Danio rerio Histone H1-like (histh1l)

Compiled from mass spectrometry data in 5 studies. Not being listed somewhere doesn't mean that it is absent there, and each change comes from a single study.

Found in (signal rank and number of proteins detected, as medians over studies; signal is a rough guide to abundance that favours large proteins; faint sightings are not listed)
- endothelial cells — no. 84 of 2000 (1 study)
- larval trunk — no. 290 of 5700 (1 study)
- larva — no. 170 of 1300 (1 study)
- ventricle — no. 570 of 5000 (1 study)
- atrium — no. 600 of 5300 (1 study)
- heart — no. 500 of 1200 (1 study)